Title: Transmembrane protein 106B (Tmem106b), Mus musculus [Q80X71]

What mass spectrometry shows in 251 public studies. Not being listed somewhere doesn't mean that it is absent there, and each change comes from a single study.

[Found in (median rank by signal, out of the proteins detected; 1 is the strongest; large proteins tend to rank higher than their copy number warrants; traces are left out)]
- podocytes — #460 of 7400 (1 study)
- tenocytes — #810 of 6200 (1 study)
- pulmonary artery smooth muscle cells — #660 of 2200 (1 study)
- urine — #410 of 580 (3 studies, 160 to 450)
- lymph node fibroblastic reticular cells — #880 of 2800 (1 study)
- mast cells — #1500 of 6600 (1 study)
- pancreatic cancer cells — #1500 of 7100 (1 study)
- cancer-associated fibroblasts — #1500 of 5500 (1 study)
- primary neurons — #2000 of 9200 (1 study)
- AML12 cells — #1600 of 5800 (2 studies, 990 to 2200)
- reprogrammed hepatocytes — #1400 of 3800 (1 study)
- C2C12 myotubes — #1500 of 4700 (2 studies, 770 to 2300)
- nucleus pulposus — #1500 of 4300 (1 study)
- MIN6 cells — #2100 of 8300 (1 study)
- forebrain excitatory neurons — #1600 of 4700 (1 study)
- Hoxb8-FL cells — #1300 of 2600 (1 study)
- embryonic fibroblasts — #2100 of 6400 (13 studies, middle half 1600 to 2600)
- 3T3-L1 adipocytes — #1200 of 2200 (1 study)
- pancreatic cancer organoids — #1900 of 5100 (1 study)
- kidney tubules — #2100 of 6100 (2 studies, 1800 to 2500)
- Neuro-2a cells — #2300 of 6900 (3 studies, 2200 to 2700)
- splenic red pulp macrophages — #2200 of 6400 (1 study)
- C2C12 cells — #2200 of 6100 (2 studies, 1100 to 3200)
- intestinal epithelial cells — #2400 of 7300 (1 study)
- cerebrospinal fluid — #1300 of 2100 (2 studies, 1300 to 1400)
- GT1-7 cells — #1800 of 3700 (1 study)
- tendon — #1900 of 3600 (1 study)
- NSC-34 cells — #2500 of 6300 (1 study)
- NIH-3T3 cells — #2300 of 5300 (6 studies, 2000 to 3100)
- cultured microglia — #2700 of 7000 (1 study)
- pancreatic islets — #3000 of 8500 (2 studies, 1900 to 4200)
- glomeruli — #3300 of 9700 (1 study)
- cortical astrocytes — #2800 of 6500 (1 study)
- Y1 cells — #2100 of 3400 (1 study)
- jejunum — #3100 of 7600 (2 studies, 1400 to 4900)
- BV-2 cells — #3000 of 7100 (2 studies, 2800 to 3300)
- kidney glomerulus — #3400 of 8800 (1 study)
- hepatocytes — #2900 of 6600 (3 studies, 1300 to 5100)
- Hepa 1-6 cells — #2800 of 6100 (2 studies)
- kidney — #3000 of 6600 (10 studies, middle half 2800 to 4200)
- muscle stem cells — #2800 of 5900 (2 studies, 2500 to 3200)
- J774A.1 cells — #2900 of 5900 (1 study)
- thoracic aorta — #3400 of 7900 (1 study)
- lung — #3400 of 7900 (7 studies, 1500 to 4900)
- microglia — #3000 of 6300 (7 studies, 1300 to 3600)
- hepatoma cells — #3500 of 8600 (1 study)
- hippocampal neurons — #3300 of 7300 (2 studies, 3200 to 3400)
- alveolar macrophages — #2400 of 4000 (1 study)
- frontal cortex — #2500 of 4200 (1 study)
- paw skin — #3200 of 6900 (2 studies, 3000 to 3400)
- MEF cells — #2800 of 5100 (1 study)
- skin fibroblasts — #2800 of 5400 (1 study)
- macrophages — #2900 of 5500 (2 studies, 2000 to 3800)
- fibroblasts — #3500 of 7900 (1 study)
- dorsal root ganglion — #3500 of 7900 (3 studies, 3300 to 3800)
- spinal cord stem cell cultures — #2800 of 4900 (1 study)
- liver-recruited macrophages — #2700 of 4600 (1 study)
- inhibitory forebrain neurons — #2400 of 3800 (1 study)
- E0771 cells — #3100 of 6000 (1 study)
- primary myoblasts — #2600 of 4100 (1 study)
- bone marrow-derived macrophages — #3200 of 6300 (6 studies, 2400 to 5100)
- cultured hippocampal neurons — #2700 of 4400 (1 study)
- skeletal muscle — #2800 of 4600 (1 study)
- N9 microglia — #3200 of 6300 (1 study)
- small cell lung cancer cells — #3100 of 5700 (1 study)
- thalamus — #3800 of 8800 (1 study)
- hippocampus — #3300 of 6300 (10 studies, middle half 2700 to 4300)
- astrocytes — #3400 of 6800 (2 studies)
- sciatic nerve — #3500 of 7000 (3 studies, 3200 to 3600)
- cortical neurons — #3400 of 6500 (4 studies, 2700 to 4800)
- CD4+ T cells — #3700 of 7500 (2 studies, 3400 to 4000)
- kidney medullary cells — #2800 of 4200 (1 study)
- activated CD4+ T cells — #2800 of 4400 (1 study)
- pancreas — #3700 of 7400 (2 studies, 3700 to 3800)
- brain — #3600 of 6800 (12 studies, middle half 3200 to 4300)
- spinal cord — #3200 of 5300 (2 studies, 2200 to 4200)
- right ventricle — #3100 of 4900 (1 study)
- spleen — #4000 of 8100 (3 studies, 3300 to 4600)
- liver — #3500 of 6100 (30 studies, middle half 3000 to 4000)
- posterior presomitic mesoderm — #3900 of 7400 (1 study)
- retina — #3900 of 7300 (3 studies, 3500 to 4500)
- B16 cells — #3400 of 5600 (1 study)
- prefrontal cortex — #3600 of 6200 (1 study)
- heart — #3400 of 5500 (5 studies, 2500 to 3700)
- RAW264.7 cells — #3600 of 6200 (1 study)
- cerebellum — #3800 of 6900 (3 studies, 3700 to 3900)
- brown adipose tissue — #3800 of 7000 (2 studies, 3500 to 4200)
- hypothalamus — #3900 of 7100 (3 studies, 3100 to 3900)
- nucleus accumbens — #3400 of 5400 (1 study)
- left ventricle — #3300 of 5200 (2 studies, 3200 to 3400)
- calvarial osteoblasts — #3200 of 4800 (1 study)
- spinal cord macrophages — #4200 of 8400 (1 study)
- immortalized bone marrow-derived macrophages — #3700 of 6300 (1 study)
- LLC cells — #3400 of 5500 (1 study)
- cardiomyocytes — #3600 of 5800 (2 studies, 3400 to 3700)
- neural stem cells — #3800 of 6500 (2 studies, 2500 to 5100)
- colon epithelium (Mus musculus with Citrobacter rodentium) — #3800 of 6300 (1 study)
- pericytes — #3400 of 5000 (1 study)
- mIMCD3 cells — #3500 of 5400 (1 study)
- small intestine epithelium — #3400 of 4900 (1 study)
- Th2 cells — #4100 of 7100 (1 study)
- brain endothelial cells — #4200 of 7200 (1 study)
- stomach — #4400 of 7700 (3 studies, 2300 to 4800)
- cerebral cortex — #4200 of 6900 (4 studies, 4000 to 5100)
- peritoneal macrophages — #4200 of 6800 (1 study)
- hematopoietic progenitor cells — #4100 of 6600 (1 study)
- ovary — #3900 of 5900 (1 study)
- cortex — #4200 of 6700 (1 study)
- anterior presomitic mesoderm — #4400 of 7500 (1 study)
- CD8+ T cells — #4300 of 7100 (6 studies, 3800 to 4700)
- IMG microglial cells — #4500 of 7700 (2 studies, 3900 to 5200)
- colon — #4900 of 8800 (1 study)
- ML-1 cells — #4400 of 7000 (1 study)
- striatum — #4500 of 7200 (2 studies, 3900 to 5100)
- gonadal white adipocytes — #4700 of 7600 (1 study)
- subcutaneous white adipose tissue — #4500 of 6900 (2 studies, 3800 to 5200)
- liver sinusoidal endothelial cells — #4400 of 6500 (1 study)
- MutuDC cells — #4400 of 6400 (1 study)
- epididymal white adipose tissue — #4500 of 6700 (2 studies, 4100 to 4900)
- activated B cells — #4900 of 7800 (2 studies, 4800 to 4900)
- somites — #4800 of 7500 (1 study)
- thymus — #5100 of 7900 (2 studies, 4900 to 5200)
- lung fibroblasts — #4900 of 7100 (1 study)
- visceral adipose tissue — #5500 of 8700 (1 study)
- testis — #5800 of 9600 (2 studies, 5200 to 6300)
- subcutaneous adipose tissue — #5600 of 8700 (1 study)
- intestine — #5400 of 8000 (1 study)

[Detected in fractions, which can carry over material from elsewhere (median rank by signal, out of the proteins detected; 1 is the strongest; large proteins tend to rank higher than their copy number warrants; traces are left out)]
- B16-F1 cells, extracellular vesicles — #120 of 1500 (1 study)
- B16-F1R2 cells, extracellular vesicles — #160 of 1500 (1 study)
- B16-F10 cells, extracellular vesicles — #260 of 1400 (2 studies, 190 to 340)
- brain microvessels, microvascular fragments — #1200 of 9100 (1 study)
- RAW264.7 cells, phagosomes — #720 of 2800 (1 study)
- C2C12 cells, cytoplasm — #1400 of 6900 (1 study)
- GT1-7 cells, light organelle pellet — #1000 of 3500 (1 study)
- bone marrow, membranes — #1800 of 8900 (1 study)

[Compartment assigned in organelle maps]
- lysosome — E14TG2a cells

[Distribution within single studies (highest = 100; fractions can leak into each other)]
- lung 100, kidney 20, spleen 9
- brain 100, liver 35, kidney 34
- fractions of 4T1 cells: motile vesicles 100, small extracellular vesicles 89, 2800 g pellet 71, blebbisomes 69, down to large extracellular vesicles 26

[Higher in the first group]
- splenic CD23+ B cells from mice, purified and stimulated in vitro | TLR9 ligand added vs none, in wild-type B cells stimulated with anti-IgM and anti-CD40 | 1.4x (n=4)
- splenic CD23+ B cells from mice, purified and stimulated in vitro | TLR9 ligand added vs none, in Rock1 knockout B cells stimulated with anti-IgM and anti-CD40 | 1.7x (n=4)
- B cells purified from lymph nodes of adult C57BL/6 mice | anti-CD40 (40 h) vs naive | 1.6x (n=3)
- B cells purified from lymph nodes of adult C57BL/6 mice | anti-CD40 + IL-4 (40 h) vs naive | 2.3x (n=3)
- cytoplasmic fraction of bone marrow cells from INR leukemic mice co-cultured with bone marrow endothelial cells | Compound 27 Elovl1 inhibitor (5 days) vs vehicle | 1.5x (n=3)
- membrane fraction of bone marrow cells from INR leukemic mice co-cultured with bone marrow endothelial cells | Compound 27 Elovl1 inhibitor (7 days) vs vehicle | 2.1x (n=3)
- cerebrospinal fluid of 3-month-old C57BL/6J mice | pexidartinib (PLX3397) microglia depletion vs untreated control | 4.5x (n=9)
- mouse embryonic fibroblasts and early iPSC colonies during reprogramming with Yamanaka factors | CYLD-deficient vs wild-type, day 3 of reprogramming | 2x (n=3)
- mouse HL-1 cardiomyocyte cells | hypoxia (10% O2) 48 h vs normoxia | 3.6x (n=3)
- inguinal white adipose tissue of adult male C57BL/6J mice | high-fat diet-induced obesity vs chow-fed control | 1.8x (n=5)
- mini-gut organoids grown from mouse Lgr5+ intestinal stem cells in Matrigel | differentiated enterocyte-like state (Wnt inhibition with IWP-2) vs crypt-like state (Wnt stimulation with CHIR99021) | 1.7x (n=3)
- kidney of adult male C57BL/6 mice | sepsis-associated acute kidney injury vs sepsis without kidney injury, both 24 h after LPS | 1.8x (n=6)
- liver of mice | liver-specific Lonp1 knockout vs wild type | 1.8x (n=3)
- quiescent primary lung fibroblasts from mice, grown to confluence in culture | 450 mOsm/l medium vs 350 mOsm/l control, both at 37 °C | 2x (n=2)
- cultured primary mouse mast cells | IgE and IL-4 vs untreated | 1.6x (n=4)
- matrix vesicles isolated from extracellular matrix of MC3T3-E1 mouse osteoblast cultures | day 21 vs day 7 of osteogenic differentiation | 1.8x (n=3)
- mouse embryonic fibroblast (MEF) cells | osmotic stress (sucrose 450 mosm/L, 24 h) vs control medium, both mock transfected | 2.5x (n=5)
- mouse embryonic fibroblast (MEF) cells | osmotic stress (sucrose 450 mosm/L, 24 h) vs control medium, both Bpgm knockdown | 2.3x (n=5)
- allograft tumors of mouse melanoma cells grown in C57BL/6 mice | Ndufs4 knockout vs non-targeting control | 1.5x (n=4)
- acutely isolated (CD11b MACS) microglia from mice | Cln3Δex7/8 homozygous vs control, at 12 months of age | 1.8x (n=4)
- pancreatic islets of female mice | beta-cell Vps41 knockout vs floxed control | 3.1x (n=3)
- sorted male germ cells from mouse testis | zygotene vs leptotene spermatocytes | 1.9x (n=3)
- synaptic membrane fraction from striatum of mice | glutamatergic neuron-specific Fbxo7 knockout vs wild type | 1.7x (n=3)
- murine T cells | hypoxia vs normoxia, wild type | 1.8x (n=4)

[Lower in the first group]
- conditioned medium of lethally irradiated mouse 3T3-J2 fibroblast feeder cells | low-quality vs standard-quality feeder layer, medium at 6 h | 9.5x (n=3)
- conditioned medium of lethally irradiated mouse 3T3-J2 fibroblast feeder cells | low-quality vs standard-quality feeder layer, medium at 16 h | 4.9x (n=3)
- FACS-sorted blood progenitor cells from mice | GATA-2 -77 enhancer mutant vs wild type | 1.7x (n=3)
- mouse embryonic fibroblasts and early iPSC colonies during reprogramming with Yamanaka factors | day 3 vs day 0 of reprogramming, wild-type | 2.2x (n=3)
- mouse embryonic fibroblasts and early iPSC colonies during reprogramming with Yamanaka factors | day 3 vs day 0 of reprogramming, CYLD-deficient | 2.3x (n=3)
- immortalized mouse embryonic fibroblasts | Clpp knockout vs control, both with non-targeting siRNA | quantified only in control (n=3)
- immortalized mouse embryonic fibroblasts | Lonp1 siRNA knockdown (48 h) vs non-targeting siRNA | quantified only in control (n=3)
- immortalized mouse embryonic fibroblasts | Clpp knockout plus Lonp1 knockdown vs control | quantified only in control (n=3)
- mouse NIH/3T3 fibroblasts | cycloheximide vs control | 1.5x (n=4)
- sciatic nerve of C57BL/6J mice | 14-week-old vs 4-week-old females | 1.5x (n=3)

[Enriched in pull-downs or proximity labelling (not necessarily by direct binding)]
- anti-HA pull-downs from immortalized mouse embryonic fibroblasts | LysoTag lysosome IP vs mock IP, wild-type VPS35 | 18x (n=6)
- anti-HA pull-downs from immortalized mouse embryonic fibroblasts | LysoTag lysosome IP vs mock IP, VPS35 D620N | 27x (n=6)
- anti-HA pull-downs from homozygous VPS35 D620N knock-in mouse embryonic fibroblasts | LysoTag lysosome IP vs mock IP | 15x (n=6)
- lysosomal immunoprecipitates from doxycycline-inducible Cas9 mouse embryonic fibroblasts expressing TMEM192 tags | TMEM192-3xHA Lyso-IP vs TMEM192-2xFlag control IP | 2.8x (n=4)
- lysosome immunoprecipitates from liver of adult mice | LysoTag (L+) lysosome IP vs control (L-) IP | 99x (n=3)
- anti-HA lysosome immunoprecipitates from mouse Neuro-2a neuroblastoma cells | TMEM192-3xHA anti-HA LysoIP vs untagged background, cells without human APOE | 21x (n=3)
- anti-HA lysosome immunoprecipitates from mouse Neuro-2a neuroblastoma cells | TMEM192-3xHA anti-HA LysoIP vs untagged background, cells expressing human APOE3 | 29x (n=3)
- anti-HA lysosome immunoprecipitates from mouse Neuro-2a neuroblastoma cells | TMEM192-3xHA anti-HA LysoIP vs untagged background, cells expressing human APOE4 | 25x (n=3)

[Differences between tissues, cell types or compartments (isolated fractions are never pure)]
- extracellular vesicles from mouse 4T1 breast cancer cells | MoVes vs large EVs | 3x higher (n=3)
- Mus musculus | kidney vs brain | 3x lower (n=2)
- Mus musculus | liver vs brain | 1.4x lower (n=2)
- Mus musculus | liver vs brain | 2.9x lower (n=2)
- Mus musculus | lung vs kidney | 3.6x higher (n=3)
- Mus musculus T-cell blasts | exosomes vs parental cell lysate | quantified only in CD4 exosomes (n=3)
- soleus muscle of mice, dissected into parts | tendon vs central muscle | quantified only in tendon (n=4)

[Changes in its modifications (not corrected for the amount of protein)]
- S33 phosphorylation (Q80X71): mouse 3T3-L1 adipocytes differentiated in culture | insulin (100 nM, 10 min) vs no insulin, in dexamethasone-treated cells | 3x higher (n=4)
- S33 phosphorylation (Q80X71): mouse 3T3-L1 adipocytes differentiated in culture | dexamethasone vs untreated, both unstimulated | 3.7x lower (n=4)
- S34 phosphorylation (Q80X71): mouse 3T3-L1 adipocytes differentiated in culture | insulin (100 nM, 10 min) vs no insulin, in dexamethasone-treated cells | 4.1x higher (n=4)
- S34 phosphorylation (Q80X71): mouse 3T3-L1 adipocytes differentiated in culture | dexamethasone vs untreated, both unstimulated | 5.7x lower (n=4)
- S34 phosphorylation (Q80X71): ULK1/ULK2 double knockout mouse embryonic fibroblasts | human ULK1 re-expression vs vector control, both starved in HBSS | 5.7x higher (n=5)
- S4 phosphorylation (Q80X71): mouse 3T3-L1 adipocytes differentiated in culture | antimycin A vs untreated, both insulin-stimulated | 30x higher (n=4)
- S4 phosphorylation (Q80X71): mouse 3T3-L1 adipocytes differentiated in culture | antimycin A vs untreated, both unstimulated | 45x higher (n=4)
- Y18 phosphorylation (Q80X71): mouse 3T3-L1 adipocytes differentiated in culture | insulin (100 nM, 10 min) vs no insulin, in MPQ-treated cells | quantified only in MPQ insulin (n=4)
- Y18 phosphotyrosine (Q80X71): mouse NMuMG mammary epithelial cells stably expressing the indicated construct | Fgfr2 lacking exon 18 vs full-length Fgfr2 | 4.1x lower (n=3)
- Y51 phosphotyrosine (Q80X71): mouse NMuMG mammary epithelial cells stably expressing the indicated construct | Fgfr2 lacking exon 18 vs full-length Fgfr2 | 3.3x lower (n=3)
- Y85 phosphotyrosine (Q80X71): mouse NMuMG mammary epithelial cells stably expressing the indicated construct | Fgfr2 lacking exon 18 vs full-length Fgfr2 | 8x lower (n=3)